## Oryza sativa Os06g0508700 Probable methionine--tRNA ligase

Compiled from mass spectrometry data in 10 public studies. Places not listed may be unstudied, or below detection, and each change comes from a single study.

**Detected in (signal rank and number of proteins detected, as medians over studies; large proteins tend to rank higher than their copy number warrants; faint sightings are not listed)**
- seed | #450 of 6000 (1 study)
- seedling | #510 of 4200 (1 study)
- leaf | #810 of 6800 (6 studies, 470 to 3400)
- shoot | #660 of 4300 (1 study)
- shoot (Oryza sativa with Rhizoctonia solani) | #850 of 4300 (1 study)
- leaf (Oryza sativa with Magnaporthe oryzae) | #680 of 2300 (1 study)
- cultured cells | #750 of 1900 (1 study)
- anther | #1300 of 2000 (1 study)

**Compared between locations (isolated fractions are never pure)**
- seed vs leaf, in Oryza sativa: 2.2-fold higher (n=3)